Title: 60S ribosomal protein L38, putative, expressed (LOC_Os11g24610), Oryza sativa

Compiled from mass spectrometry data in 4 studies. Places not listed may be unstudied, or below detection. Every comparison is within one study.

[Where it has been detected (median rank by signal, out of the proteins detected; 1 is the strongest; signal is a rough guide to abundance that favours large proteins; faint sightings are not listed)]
- shoot (Oryza sativa with Rhizoctonia solani) | no. 890 of 4300 (1 study)
- shoot | no. 910 of 4300 (1 study)
- leaf (Oryza sativa with Magnaporthe oryzae) | no. 1200 of 2300 (1 study)
- leaf | no. 1700 of 2900 (3 studies, 460 to 2200)

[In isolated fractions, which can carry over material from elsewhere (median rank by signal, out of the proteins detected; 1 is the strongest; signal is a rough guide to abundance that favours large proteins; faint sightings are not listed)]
- shoot, extracellular vesicles | no. 810 of 3900 (1 study)